Translocon-associated protein subunit delta (Ssr4), Mus musculus (entries 1 to 225 of 450)

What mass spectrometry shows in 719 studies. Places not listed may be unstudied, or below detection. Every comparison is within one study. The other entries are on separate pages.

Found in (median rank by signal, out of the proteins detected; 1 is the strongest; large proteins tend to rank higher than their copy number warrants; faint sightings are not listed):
  intestinal crypt (Paneth cell-enriched) — no. 19 of 1000 (1 study)
  bone marrow inflammatory monocytes — no. 110 of 6700 (1 study)
  Paneth cells (Mus musculus with Salmonella enterica) — no. 130 of 4600 (1 study)
  intestinal villus — no. 64 of 1000 (1 study)
  pancreas — no. 110 of 2700 (5 studies, 85 to 390)
  Paneth cells — no. 150 of 4600 (1 study)
  liver-recruited macrophages — no. 150 of 4600 (1 study)
  MIN6 cells — no. 190 of 5600 (2 studies, 170 to 220)
  hematopoietic progenitor cells — no. 250 of 6600 (1 study)
  splenic red pulp macrophages — no. 290 of 6400 (1 study)
  Hepa 1-6 cells — no. 300 of 6100 (2 studies, 180 to 430)
  intestinal epithelial cells — no. 350 of 7300 (1 study)
  pancreatic islets — no. 310 of 5500 (7 studies, 270 to 1200)
  calvarial osteoblasts — no. 300 of 4800 (1 study)
  cultured microglia — no. 380 of 7000 (1 study)
  spinal cord macrophages — no. 440 of 8400 (1 study)
  γδT17 cells — no. 420 of 6100 (1 study)
  primary hepatocytes — no. 390 of 4900 (2 studies, 210 to 570)
  Hoxb8-derived neutrophils — no. 360 of 3900 (1 study)
  small intestine epithelium — no. 390 of 4200 (2 studies, 330 to 450)
  peritoneal macrophages — no. 500 of 6800 (1 study)
  stomach — no. 540 of 7700 (3 studies, 530 to 550)
  calvaria — no. 420 of 4600 (1 study)
  superior mesenteric artery — no. 310 of 2400 (1 study)
  hepatocytes — no. 410 of 3900 (5 studies, 320 to 2200)
  small cell lung cancer cells — no. 500 of 5700 (1 study)
  Hoxb8 progenitor cells — no. 460 of 4800 (1 study)
  prostate — no. 370 of 3100 (2 studies, 270 to 480)
  bone marrow-derived dendritic cells — no. 360 of 2900 (2 studies, 340 to 380)
  BV-2 cells — no. 530 of 6000 (5 studies, 280 to 1200)
  IMG microglial cells — no. 610 of 7700 (2 studies, 580 to 640)
  hepatoma cells — no. 660 of 8600 (1 study)
  microglia — no. 540 of 5600 (10 studies, middle half 380 to 810)
  astrocytes — no. 600 of 6800 (2 studies, 470 to 730)
  hematopoietic stem cells — no. 520 of 5100 (2 studies, 270 to 770)
  bone marrow-derived dendritic cells (Mus musculus with Murine coronavirus) — no. 390 of 2600 (1 study)
  3T3-L1 adipocytes — no. 420 of 3000 (1 study)
  GT1-7 cells — no. 470 of 3700 (1 study)
  pancreatic epithelial cells — no. 570 of 5400 (1 study)
  lacrimal gland — no. 300 of 1500 (1 study)
  cerebral microvessels — no. 380 of 2300 (1 study)
  natural killer cells — no. 570 of 4600 (1 study)
  forearm bone — no. 670 of 6400 (1 study)
  thymus — no. 750 of 7800 (3 studies, 740 to 1400)
  Neuro-2a cells — no. 620 of 5200 (4 studies, 310 to 2000)
  pulmonary artery smooth muscle cells — no. 400 of 2200 (1 study)
  paw skin — no. 710 of 6900 (2 studies, 600 to 830)
  large intestine — no. 730 of 7300 (1 study)
  alveolar macrophages — no. 550 of 4000 (1 study)
  AML cells — no. 660 of 5600 (1 study)
  pericytes — no. 630 of 5000 (1 study)
  bone marrow monocytes — no. 590 of 4100 (1 study)
  small intestine — no. 720 of 6000 (2 studies, 660 to 770)
  tenocytes — no. 750 of 6200 (1 study)
  glomeruli — no. 940 of 9700 (1 study)
  granulosa cells — no. 540 of 3200 (1 study)
  MH22a cells — no. 760 of 6300 (1 study)
  periodontal ligament — no. 220 of 500 (1 study)
  C2C12 cells — no. 760 of 6100 (2 studies, 680 to 840)
  cortical GFP-negative cells — no. 620 of 3900 (2 studies, 420 to 810)
  colon (Mus musculus with Citrobacter rodentium) — no. 680 of 4700 (1 study)
  femur — no. 790 of 6200 (1 study)
  C2C12 myotubes — no. 620 of 3700 (4 studies, 65 to 820)
  intestinal crypts — no. 630 of 3800 (2 studies, 110 to 1200)
  reprogrammed hepatocytes — no. 640 of 3800 (1 study)
  Y1 cells — no. 610 of 3400 (1 study)
  bone marrow — no. 700 of 4400 (4 studies, 630 to 1200)
  cytotoxic T cells — no. 860 of 6600 (5 studies, 660 to 960)
  hippocampal neurons — no. 920 of 7300 (2 studies, 710 to 1100)
  brain endothelial cells — no. 660 of 3700 (6 studies, 330 to 880)
  activated T cells — no. 530 of 2300 (1 study)
  lymph node fibroblastic reticular cells — no. 580 of 2800 (1 study)
  gastric epithelial cells — no. 740 of 4400 (1 study)
  mast cells — no. 910 of 6600 (1 study)
  intestinal smooth muscle — no. 350 of 960 (1 study)
  dorsal root ganglion — no. 1000 of 7900 (3 studies, 690 to 1900)
  macrophages — no. 840 of 5500 (2 studies, 570 to 1100)
  pelvis — no. 880 of 6100 (1 study)
  aortic root — no. 560 of 2400 (1 study)
  fetal liver HSPCs — no. 700 of 3800 (1 study)
  cecal submucosal edema — no. 520 of 2100 (1 study)
  spleen — no. 890 of 6100 (13 studies, middle half 810 to 1600)
  embryonic fibroblasts — no. 800 of 4800 (26 studies, middle half 420 to 1100)
  ovary — no. 970 of 6900 (2 studies, 640 to 1300)
  submandibular gland — no. 740 of 3900 (1 study)
  primary neurons — no. 1200 of 9200 (1 study)
  primary myoblasts — no. 860 of 5000 (2 studies, 740 to 980)
  nucleus pulposus — no. 790 of 4300 (1 study)
  liver — no. 840 of 4800 (91 studies, middle half 620 to 1200)
  monocytic MDSCs — no. 530 of 1900 (1 study)
  bEnd.3 cells — no. 920 of 5300 (2 studies, 790 to 1000)
  ileum (Mus musculus with Schistosoma mansoni) — no. 410 of 1100 (1 study)
  aorta — no. 760 of 3600 (5 studies, 460 to 1200)
  intestinal dendritic cells — no. 310 of 580 (1 study)
  sciatic nerve — no. 1000 of 6400 (5 studies, 830 to 1800)
  CD8+ T cells — no. 1000 of 6500 (15 studies, middle half 810 to 1400)
  sperm — no. 850 of 4200 (3 studies, 770 to 1700)
  CD4+ T cells — no. 1000 of 6100 (9 studies, middle half 730 to 1800)
  lineage-negative bone marrow cells — no. 840 of 4000 (1 study)
  jejunum — no. 980 of 5400 (3 studies, 660 to 1300)
  forebrain excitatory neurons — no. 910 of 4700 (1 study)
  RAW264.7 cells — no. 830 of 3800 (6 studies, 330 to 2900)
  thoracic aorta — no. 1200 of 7900 (1 study)
  E0771 cells — no. 1000 of 6000 (1 study)
  Pfa1 cells — no. 870 of 4100 (1 study)
  bone marrow-derived macrophages — no. 820 of 3600 (13 studies, middle half 550 to 1500)
  cortical cultures — no. 900 of 4200 (1 study)
  marginal zone B cells — no. 970 of 4900 (1 study)
  splenic marginal zone B cells — no. 970 of 4900 (1 study)
  oocytes and preimplantation embryos — no. 710 of 2600 (1 study)
  MutuDC cells — no. 1100 of 6400 (1 study)
  NCU10K cells — no. 840 of 3600 (1 study)
  CLU177 cells — no. 900 of 4100 (1 study)
  preosteoclasts — no. 1000 of 5600 (1 study)
  colon — no. 820 of 3300 (12 studies, middle half 650 to 960)
  cardiac endothelial cells — no. 660 of 2100 (1 study)
  osteoclasts — no. 840 of 3400 (1 study)
  lung — no. 1100 of 5400 (20 studies, middle half 860 to 1600)
  intestinal organoids — no. 980 of 4600 (3 studies, 630 to 1100)
  intestine — no. 1300 of 7800 (2 studies, 850 to 1700)
  subcutaneous white adipose tissue — no. 1100 of 6100 (3 studies, 1100 to 1500)
  trachea — no. 520 of 1300 (1 study)
  gonadal adipose tissue — no. 1200 of 6400 (1 study)
  lung neutrophils — no. 950 of 4000 (2 studies, 820 to 1100)
  ileum — no. 910 of 3600 (2 studies, 380 to 1400)
  cardiac outflow tract — no. 1200 of 6200 (1 study)
  pancreatic cancer cells — no. 1300 of 7100 (1 study)
  AML12 cells — no. 970 of 4100 (3 studies, 880 to 1400)
  activated B cells — no. 1300 of 7800 (2 studies, 1200 to 1500)
  MEF cells — no. 1100 of 5100 (1 study)
  inhibitory forebrain neurons — no. 940 of 3800 (1 study)
  colon secretory progenitor cells — no. 520 of 1100 (1 study)
  naive CD8+ T cells — no. 1100 of 4700 (2 studies, 980 to 1100)
  fibroblasts — no. 1200 of 6400 (2 studies, 1000 to 1500)
  Pfa1 embryonic fibroblasts — no. 680 of 1900 (1 study)
  T-cell blasts — no. 1000 of 4100 (1 study)
  bone marrow neutrophils — no. 970 of 3700 (4 studies, 260 to 1700)
  cancer-associated fibroblasts — no. 1200 of 5500 (1 study)
  back skin — no. 960 of 3600 (1 study)
  blastocyst — no. 1100 of 4300 (4 studies, 360 to 1400)
  skin — no. 830 of 2600 (4 studies, 560 to 1400)
  tendon — no. 980 of 3600 (1 study)
  colon epithelial cells — no. 1100 of 4700 (5 studies, 370 to 2600)
  forepaw — no. 960 of 3500 (1 study)
  skeletal muscle fibers — no. 710 of 1800 (1 study)
  spleen B cells — no. 1300 of 5900 (2 studies, 1200 to 1300)
  cortical cultures (Mus musculus with Human alphaherpesvirus 1) — no. 1100 of 4100 (1 study)
  sublingual gland — no. 1000 of 3900 (1 study)
  bone marrow stromal cells — no. 480 of 800 (1 study)
  blood progenitor cells — no. 1600 of 8300 (1 study)
  gonadal white adipose tissue — no. 560 of 1000 (1 study)
  Ba/F3 cells — no. 1200 of 4900 (3 studies, 840 to 1500)
  colon enterocytes — no. 670 of 1500 (1 study)
  gonadal white adipocytes — no. 1500 of 7600 (1 study)
  bone marrow-derived macrophages (Mus musculus with Mycobacterium avium) — no. 810 of 2100 (1 study)
  EpH4 cells — no. 740 of 1800 (1 study)
  lung tumor-derived cells — no. 750 of 1800 (1 study)
  tear fluid — no. 580 of 1100 (1 study)
  Hoxb8-derived macrophages — no. 1200 of 4300 (1 study)
  blood myeloid cells — no. 1400 of 6000 (1 study)
  kidney medullary cells — no. 1200 of 4200 (1 study)
  LM3 cells — no. 1400 of 5800 (1 study)
  back skin dermis — no. 790 of 1900 (1 study)
  circle of Willis — no. 1200 of 4000 (1 study)
  neuroblastoma tumor — no. 1700 of 8200 (2 studies, 960 to 2400)
  hippocampal CA pyramidal cell layer — no. 1100 of 3800 (1 study)
  suprachiasmatic nucleus — no. 720 of 1500 (1 study)
  ear dermis — no. 820 of 2000 (1 study)
  dentate gyrus granule cell layer — no. 1100 of 3700 (1 study)
  NIH-3T3 cells — no. 1300 of 4600 (8 studies, middle half 900 to 1500)
  glomerular endothelial cells — no. 1200 of 4000 (1 study)
  muscle stem cells — no. 1400 of 5900 (2 studies, 1400 to 1500)
  mini-oocytes — no. 1500 of 6000 (1 study)
  CT26 cells — no. 870 of 2100 (1 study)
  T cells — no. 1400 of 5100 (4 studies, 830 to 2600)
  adipose tissue — no. 1500 of 6500 (1 study)
  colon absorptive progenitor cells — no. 780 of 1600 (1 study)
  tibialis anterior muscle — no. 850 of 2000 (3 studies, 680 to 1200)
  B cells — no. 1300 of 4700 (2 studies, 1100 to 1500)
  skeletal muscle endothelial cells — no. 560 of 810 (1 study)
  lung endothelial cells — no. 590 of 900 (1 study)
  mesangial cells — no. 1200 of 3500 (1 study)
  kidney — no. 1400 of 4800 (26 studies, middle half 1100 to 1800)
  pre-B cells — no. 1100 of 3100 (1 study)
  cortical thymic epithelial cells — no. 1100 of 2900 (1 study)
  dentate gyrus — no. 1200 of 3800 (2 studies, 1200 to 1300)
  colon epithelium (Mus musculus with Citrobacter rodentium) — no. 1600 of 6300 (1 study)
  skeletal muscle — no. 1300 of 3800 (9 studies, middle half 1100 to 1500)
  immortalized macrophages — no. 1200 of 3400 (2 studies, 1100 to 1300)
  skin fibroblasts — no. 1500 of 5400 (1 study)
  dorsal root ganglion macrophages — no. 900 of 1900 (1 study)
  liver sinusoidal endothelial cells — no. 1700 of 6500 (1 study)
  visceral adipose tissue — no. 1700 of 6300 (2 studies, 960 to 2400)
  N9 microglia — no. 1700 of 6300 (1 study)
  podocytes — no. 1600 of 5500 (2 studies, 1100 to 2000)
  colon crypt stem cells — no. 840 of 1600 (1 study)
  leukemia stem cells — no. 1700 of 6100 (2 studies, 1600 to 1700)
  subcutaneous adipose tissue — no. 1700 of 6200 (2 studies, 1100 to 2300)
  Hoxb8-FL cells — no. 1100 of 2600 (1 study)
  MPC3 cells — no. 1100 of 2500 (1 study)
  Purkinje cells — no. 1100 of 2600 (1 study)
  embryonic cerebral cortex — no. 1700 of 6200 (2 studies, 1500 to 1900)
  RAW264.7 cells (Mus musculus with Streptococcus suis) — no. 1200 of 2800 (1 study)
  cecum — no. 1400 of 4200 (1 study)
  brown adipose tissue — no. 1600 of 5000 (8 studies, middle half 1500 to 1900)
  TtT/GF cells — no. 980 of 2000 (1 study)
  spinal cord stem cell cultures — no. 1600 of 4900 (1 study)
  proximal colon — no. 1700 of 5900 (1 study)
  naive CD4+ T cells — no. 1300 of 3500 (4 studies, 990 to 1800)
  distal colon — no. 1800 of 6000 (1 study)
  Th2 cells — no. 1900 of 7200 (2 studies, 1000 to 2800)
  cortical projection neurons — no. 870 of 1400 (1 study)
  gastrocnemius muscle — no. 1300 of 3100 (6 studies, 990 to 1700)
  epididymal white adipose tissue — no. 1700 of 5500 (4 studies, 730 to 2100)
  pancreatic ductal adenocarcinoma xenograft (Homo sapiens with Mus musculus) — no. 1200 of 2800 (1 study)
  triceps brachii muscle — no. 1000 of 2000 (1 study)
  glomerulus — no. 1500 of 4200 (5 studies, 1000 to 1700)
  brainstem — no. 1700 of 5000 (2 studies, 1000 to 2300)
  retina — no. 1600 of 4800 (7 studies, 1300 to 2400)
  morula — no. 1300 of 3300 (3 studies, 1100 to 2600)
  peritoneal exudate cells — no. 1600 of 4700 (1 study)
  alveolar type 2 cells — no. 1500 of 3700 (1 study)
  quadriceps muscle — no. 1600 of 4700 (2 studies, 1300 to 2000)
  neural stem cells — no. 1500 of 4000 (3 studies, 1300 to 2000)
  kidney glomerulus — no. 2200 of 8800 (1 study)